Copper exposure in Sinorhizobium meliloti 2011 ΔactJ mutant cells

S. meliloti 2011 cells lacking ActJ, the response regulator of the ActJK two-component system, were grown in GSM medium at pH 7.0. They were given 185 µM copper sulfate for 2 h and compared with untreated mutant cells. The comparison shows how the mutant responds to copper without the ActJK signalling pathway.

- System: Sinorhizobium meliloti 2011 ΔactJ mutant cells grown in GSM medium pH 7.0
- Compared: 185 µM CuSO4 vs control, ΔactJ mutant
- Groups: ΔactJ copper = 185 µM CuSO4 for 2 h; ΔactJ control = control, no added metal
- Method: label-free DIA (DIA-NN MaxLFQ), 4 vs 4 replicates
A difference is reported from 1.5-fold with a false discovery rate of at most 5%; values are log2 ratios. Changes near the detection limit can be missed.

Of 3090 proteins tested, 120 were higher and 68 lower in “ΔactJ copper” than in “ΔactJ control”.

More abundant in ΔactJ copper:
- SMc02281 (TolC family protein)	+6.0, q=1e-07
- R03107 (L-proline cis-4-hydroxylase)	+5.6, q=8e-08
- SMa1009 (Heavy metal binding protein)	+5.1, q=4e-07
- SMc02283 (Copper-containing oxidoreductase signal peptide protein)	+4.6, q=6e-07
- SMa1037 (TolC family protein)	+4.5, q=1e-05
- SMc00949 (Hemimethylated DNA-binding domain-containing protein)	+4.2, q=2e-06
- SM_b20560 (HMA domain-containing protein)	+4.2, q=2e-07
- actP2 (Copper-transporting ATPase 2)	+3.6, q=1e-07
- actP1 (Copper-transporting ATPase 1)	+3.4, q=0.0005
- SMc00591 (Signal peptide protein)	+3.1, q=4e-07
- SMa1207 (Transcriptional regulator, CAP/Crp family)	+3.0, q=5e-06
- SMc02284 (Hypothetical signal peptide protein)	+2.7, q=4e-07
- mexF1 (Efflux pump membrane transporter)	+2.7, q=0.005
- hspC2 (HspC2 heat shock protein)	+2.6, q=1e-06
- SM_b20495 (Tetratricopeptide repeat protein)	+2.6, q=1e-05
- hmrR2 (Heavy metal-dependent transcription regulator 2)	+2.6, q=1e-07
- ligT (RNA 2',3'-cyclic phosphodiesterase)	+2.2, q=3e-05
- SMc00109 (Probable transcriptional regulator)	+2.2, q=2e-06
- nosL (NosL copper chaperone)	+2.2, q=6e-05
- SMc00367 (Nuclear transport factor 2 family protein)	+2.1, q=0.0008
- SMa1134 (DUF305 domain-containing protein)	+2.1, q=0.003
- SMa1131 (Metallo-beta-lactamase superfamily protein)	+1.9, q=0.0002
- katA (Catalase A)	+1.9, q=7e-07
- clpB (Chaperone protein ClpB)	+1.9, q=8e-08
- SMc01557 (Hypothetical signal peptide protein)	+1.8, q=0.05
- SMc00084 (Uncharacterized protein)	+1.7, q=7e-05
- SM_b20708 (Methylated-DNA--protein-cysteine methyltransferase)	+1.7, q=0.0003
- SMa1086 (CBS domain-containing protein)	+1.6, q=0.001
- SM_b21379 (DUF427 domain-containing protein)	+1.6, q=2e-06
- SMa1082 (Spy/CpxP family protein refolding chaperone)	+1.6, q=3e-05
- moaA (GTP 3',8-cyclase)	+1.5, q=0.0001
- SMa1041 (Copper binding protein)	+1.5, q=1e-05
- rsfS (Ribosomal silencing factor RsfS)	+1.5, q=1e-05
- SM_b21456 (Uncharacterized protein)	+1.5, q=0.02
- znuA (High-affinity zinc uptake system protein ZnuA)	+1.5, q=0.0004
- sinI (Acyl-homoserine-lactone synthase)	+1.5, q=0.0004
- SMa0034 (Serralysin-like metalloprotease)	+1.5, q=0.03
- SM_b21550 (Sulphur transport domain-containing protein)	+1.5, q=0.01
- SMc01093 (Esterase/lipase)	+1.4, q=0.0009
- SMc01106 (Probable small heat shock protein)	+1.4, q=1e-06
- msrB1 (Peptide methionine sulfoxide reductase MsrB 1)	+1.4, q=0.008
- SMc00922 (Probable cytosine/uracil/thiamine/allantoin permease)	+1.4, q=0.05
- flgI (Flagellar P-ring protein)	+1.4, q=0.002
- lon (Lon protease)	+1.3, q=2e-07
- SMc03251 (DUF1611 domain-containing protein)	+1.3, q=0.001
- RA0666 (Uncharacterized protein RA0666)	+1.3, q=0.04
- znuC (Zinc import ATP-binding protein ZnuC)	+1.3, q=0.002
- SMc04126 (ABC transporter, permease)	+1.3, q=0.02
- SMa1043 (Copper-binding protein)	+1.3, q=7e-05
- SM_b20881 (Conserved hypothetical exported protein)	+1.3, q=0.01
- adhA (Alcohol dehydrogenase)	+1.3, q=0.02
- hemA (5-aminolevulinate synthase)	+1.3, q=0.006
- SMa2041 (Oxidoreductase)	+1.2, q=0.004
- acpXL (Acyl carrier protein AcpXL)	+1.2, q=0.0003
- SMc02441 (DUF1178 family protein)	+1.2, q=0.005
- SMa1126 (Zinc metalloprotease)	+1.1, q=0.0003
- R01728 (UPF0758 protein R01728)	+1.1, q=0.0003
- SMa1231 (UspA domain-containing protein)	+1.1, q=2e-06
- fixI (Nitrogen fixation protein FixI)	+1.1, q=0.04
- ispG (4-hydroxy-3-methylbut-2-en-1-yl diphosphate synthase (flavodoxin))	+1.1, q=8e-06
- SMa1147 (UspA domain-containing protein)	+1.1, q=0.0001
- SMc00986 (DUF1217 domain-containing protein)	+1.1, q=0.01
- SMc02351 (Globin)	+1.1, q=0.0003
- SMc05008 (Hypothetical signal peptide protein)	+1.1, q=0.006
- asfA (Oxidoreductase)	+1.1, q=0.006
- groES5 (Co-chaperonin GroES 5)	+1.0, q=0.0001
- nosF (NosF ATPase)	+1.0, q=0.04
- SM_b20359 (DUF4407 domain-containing protein)	+1.0, q=0.0003
- cgmA (Putative cyclic beta-1,2-glucan modification protein)	+1.0, q=0.005
- cysH (Adenosine 5'-phosphosulfate reductase)	+1.0, q=4e-05
- cheW (Chemotaxis protein CheW)	+0.9, q=0.05
- ropB1 (Probable outer membrane protein)	+0.9, q=0.001
- SMa1178 (Rubrerythrin diiron-binding domain-containing protein)	+0.9, q=0.01
- SMa1452 (Short chain alcohol dehydrogenase-related dehydrogenase)	+0.9, q=0.005
- nadA (Quinolinate synthase)	+0.9, q=3e-05
- macA (Membrane-fusion protein)	+0.9, q=0.04
- phaD (Probable K(+)/H(+) antiporter subunit D)	+0.9, q=0.02
- SMa1176 (N-acetyltransferase domain-containing protein)	+0.8, q=0.03
- SMc03744 (Accessory factor UbiK family protein)	+0.8, q=0.0005
- SMa2037 (Oxidoreductase)	+0.8, q=0.02
- nex18 (Nex18 Symbiotically induced conserved protein)	+0.8, q=0.0005
- cheA (Chemotaxis protein CheA)	+0.8, q=0.02
- lppB (Lipoprotein)	+0.8, q=0.0006
- SMc04059 (VWFA domain-containing protein)	+0.7, q=0.008
- SMc02075 (FeS cluster biogenesis domain-containing protein)	+0.7, q=0.001
- mucR (Transcriptional regulatory protein MucR)	+0.7, q=0.0004
- fliN (Flagellar motor switch protein FliN)	+0.7, q=0.04
- mcpZ (Probable methyl-accepting chemotaxis protein)	+0.7, q=0.0004
- flgL (Flagellin)	+0.7, q=0.02
- SMc01542 (Uncharacterized protein)	+0.7, q=0.04
- SM_b20626 (Transcriptional regulator, AraC family protein)	+0.7, q=0.03
- azu1 (Pseudoazurin)	+0.7, q=0.0005
- SMc02558 (Aminomethyltransferase)	+0.7, q=0.002
- trxA (Thioredoxin)	+0.6, q=0.02
- flaC (Flagellin C)	+0.6, q=0.004
- SMc02318 (YbaK/aminoacyl-tRNA synthetase-associated domain-containing protein)	+0.6, q=0.04
- SMc03152 (Hypothetical transmembrane protein)	+0.6, q=0.002
- clpA (Probable ATP-dependent CLP protease ATP-binding subunit)	+0.6, q=4e-05
- groEL5 (Chaperonin GroEL 5)	+0.6, q=0.02
- SMc00828 (Nudix hydrolase domain-containing protein)	+0.6, q=0.002

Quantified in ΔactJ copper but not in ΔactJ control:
- SM_b21295 (Small heat shock protein, hsp20 family)	4/4 replicates
- SMa0280 (Methylamine utilization protein MauE)	4/4 replicates
- SMc02769 (Conserved hypothetical transmembrane protein)	4/4 replicates
- SMa1153 (BON domain-containing protein)	4/4 replicates
- SM_b21440 (DUF4168 domain-containing protein)	4/4 replicates
- SMc02282 (Copper-containing oxidoreductase)	4/4 replicates
- SM_b20530 (DUF2282 domain-containing protein)	4/4 replicates
- mexE1 (Multidrug efflux system transmembrane protein)	4/4 replicates
- fixK (Nitrogen fixation regulation protein FixK)	4/4 replicates
- SMc00995 (DUF1489 family protein)	4/4 replicates
- hemN (Coproporphyrinogen-III oxidase)	4/4 replicates
- fixG (Nitrogen fixation protein FixG)	4/4 replicates
- SMa1132 (Hemerythrin-like domain-containing protein)	4/4 replicates
- fixP (Cbb3-type cytochrome c oxidase subunit FixP)	4/4 replicates
- SMc04164 (DUF1127 domain-containing protein)	4/4 replicates
- fixO1 (FixO1 cytochrome C oxidase subunit)	4/4 replicates
- SMc01788 (Signal peptide protein)	4/4 replicates
- SM_b21294 (Small heat shock protein, hsp20 family)	4/4 replicates
- gst11 (Glutathione S-transferase)	4/4 replicates
- cah (Carbonic anhydrase)	4/4 replicates

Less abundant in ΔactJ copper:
- SMc00371 (Uncharacterized protein)	-4.3, q=0.002
- SM_b20162 (Probable transcriptional regulator)	-2.6, q=0.005
- SMc00083 (Lipoprotein)	-2.2, q=0.03
- exsG (Blue-light-activated histidine kinase)	-2.0, q=5e-06
- SMc01505 (Anti-sigma factor)	-2.0, q=8e-07
- lpxC (UDP-3-O-acyl-N-acetylglucosamine deacetylase)	-1.9, q=0.004
- thtR (Exported sulfurtransferase, Rhodanese protein)	-1.9, q=4e-07
- SMc01590 (SH3b domain-containing protein)	-1.8, q=1e-05
- rhlE2 (ATP-dependent RNA helicase protein)	-1.7, q=3e-05
- SMc01342 (Outer membrane protein)	-1.7, q=1e-05
- SM_b21431 (Fe/B12 periplasmic-binding domain-containing protein)	-1.6, q=1e-06
- SMc03057 (Conserved hypothetical transmembrane protein)	-1.6, q=0.01
- SM_b21432 (Iron uptake ABC transporter periplasmic solute-binding protein)	-1.6, q=8e-06
- SMc00885 (Hypothetical transmembrane signal peptide protein)	-1.6, q=4e-05
- SMc00795 (Glycine zipper domain-containing protein)	-1.5, q=0.02
- SMc01504 (Receiver domain)	-1.5, q=1e-07
- SMa1683 (Arylsulfatase)	-1.5, q=0.0009
- rpoE2 (RNA polymerase sigma factor)	-1.5, q=0.001
- SMa0134 (General stress protein 17M-like domain-containing protein)	-1.5, q=1e-05
- RB0906 (UPF0337 protein RB0906)	-1.4, q=6e-06
- SMc04336 (Lectin-like protein BA14k)	-1.4, q=0.01
- minD (Septum site-determining protein MinD)	-1.4, q=7e-07
- SM_b20619 (Probable transcriptional regulator)	-1.4, q=0.04
- flgD (Basal-body rod modification protein FlgD)	-1.4, q=0.005
- pcaB (3-carboxy-cis,cis-muconate cycloisomerase protein)	-1.4, q=6e-05
- SM_b21683 (DUF3606 domain-containing protein)	-1.4, q=0.009
- SMc04344 (Hypothetical signal peptide protein)	-1.4, q=0.03
- SMc04226 (Serine protease inhibitor)	-1.3, q=0.002
- SMc00800 (Hypothetical transmembrane protein)	-1.2, q=0.006
- SMc04341 (Periplasmic substrate-binding protein)	-1.2, q=9e-06
- dnaA (Chromosomal replication initiator protein DnaA)	-1.2, q=0.001
- SMa0572 (Type II toxin-antitoxin system RelE/ParE family toxin)	-1.1, q=0.003
- SMc01723 (Hypothetical transmembrane protein)	-1.1, q=0.004
- R00106 (Probable phosphoketolase 1)	-1.1, q=2e-05
- SMc01658 (Ferric iron reductase)	-1.1, q=0.0006
- SMa2061 (non-specific serine/threonine protein kinase)	-1.1, q=2e-05
- SM_b21481 (CBS domain-containing protein)	-1.1, q=0.05
- mnmA (tRNA-specific 2-thiouridylase MnmA)	-1.1, q=0.002
- SMc03974 (5-formyltetrahydrofolate cyclo-ligase)	-1.1, q=0.05
- virB5 (VirB5 type IV secretion protein)	-1.0, q=0.04
- SMc02600 (Hypothetical transmembrane protein)	-1.0, q=0.001
- SMa5002 (PepSY domain-containing protein)	-1.0, q=0.02
- SM_b21504 (Chitooligosaccharide deacetylase)	-1.0, q=0.03
- ade2 (Adenine deaminase 2)	-0.9, q=0.05
- msrA2 (Peptide methionine sulfoxide reductase MsrA 2)	-0.9, q=0.006
- exoK (Endo-1,3-1,4-beta-glycanase ExoK)	-0.9, q=0.006
- SMa1746 (ABC transporter, periplasmic solute-binding protein)	-0.9, q=3e-05
- pqqC (Pyrroloquinoline-quinone synthase)	-0.9, q=0.01
- thuK (ThuK ABC transporter, ATP-binding protein)	-0.8, q=0.0002
- SMc02243 (Hypothetical transmembrane protein)	-0.8, q=0.001
- SMc00814 (Hypothetical signal peptide protein)	-0.8, q=0.001
- SMc01418 (Hypothetical signal peptide protein)	-0.8, q=0.03
- SMc01488 (Hypothetical transmembrane protein)	-0.8, q=0.0005
- SMc03802 (ATP-dependent protease)	-0.8, q=0.0008
- SMc03121 (Methionine ABC transporter, periplasmic solute-binding component)	-0.7, q=0.001
- flgK (Flagellar hook-associated protein 1)	-0.7, q=0.02
- fdx (Probable ferredoxin, 2FE-2S FdII electron transport iron-sulfur protein)	-0.7, q=0.01
- SMc03874 (CarD-like/TRCF RNAP-interacting domain-containing protein)	-0.7, q=0.0004
- SMa0113 (Blue-light-activated histidine kinase)	-0.7, q=0.02
- exoN (UTP--glucose-1-phosphate uridylyltransferase)	-0.7, q=0.0005
- queC (7-cyano-7-deazaguanine synthase)	-0.7, q=0.04
- SM_b21604 (Sugar uptake ABC transporter periplasmic solute-binding protein)	-0.7, q=0.003
- SMc00997 (Conserved hypothetical transmembrane protein)	-0.6, q=0.05
- rplC (Large ribosomal subunit protein uL3)	-0.6, q=0.002
- thuA (ThuA trehalose catabolism protein)	-0.6, q=0.01

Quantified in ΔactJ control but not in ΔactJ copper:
- SM_b20654 (Uncharacterized protein)	4/4 replicates
- SM_b20065 (DUF3618 domain-containing protein)	4/4 replicates
- ndiB (NdiB)	4/4 replicates

Copper-detoxification proteins rise strongly. They include TolC-family outer membrane proteins, the copper ATPases ActP1 and ActP2, the copper oxidoreductases SMc02282 and SMc02283, the heavy-metal-binding protein SMa1009 and the regulator HmrR2. The MexE1/MexF1 efflux system and several small heat shock proteins also increase. Iron-uptake binding proteins and the sigma factor RpoE2 decrease.